## Red leaf lettuce leaf metabolites after one day of green (510 nm) LED versus white fluorescent light

Red leaf lettuce seedlings raised under white fluorescent light were given one day of either a narrow-band green LED peaking at 510 nm or continued white fluorescent light, both at 300 µmol/(m2 s). The third leaf was profiled by GC-TOF mass spectrometry. Green light is poorly absorbed by chlorophyll and lacks the blue wavelengths that most strongly drive flavonoid synthesis.

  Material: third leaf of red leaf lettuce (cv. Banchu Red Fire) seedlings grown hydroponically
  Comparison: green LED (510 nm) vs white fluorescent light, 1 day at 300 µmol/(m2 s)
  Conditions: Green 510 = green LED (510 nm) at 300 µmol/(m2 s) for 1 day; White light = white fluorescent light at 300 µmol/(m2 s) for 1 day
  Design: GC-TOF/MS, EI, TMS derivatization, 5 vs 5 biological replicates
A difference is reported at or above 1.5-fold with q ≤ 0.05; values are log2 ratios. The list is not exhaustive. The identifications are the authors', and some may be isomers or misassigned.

Of 105 compounds tested, 5 were higher and 3 lower in “Green 510” than in “White light”.

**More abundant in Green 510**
Metabolite	Log2 fold change	Consistent replicates
Shikimic acid	+1.3	5/5
2-Oxoglutaric acid	+1.2	5/5
Glyceric acid	+0.6	5/5
Fructose	+0.6	5/5
Methionine	+0.6	5/5

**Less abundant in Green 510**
Name	Log2 fold change	Consistent replicates
Quercetin	-1.7	5/5
Suberic acid	-1.1	5/5
3-Caffeoylquinic acid	-0.7	5/5

Quercetin and 3-caffeoylquinic acid fall, consistent with weaker phenylpropanoid and flavonoid output without blue light. Shikimic acid, the upstream precursor of aromatic amino acids, rises instead. A similar pattern appears under 524 nm green and red LEDs, so it likely reflects the missing blue component rather than anything unique to 510 nm.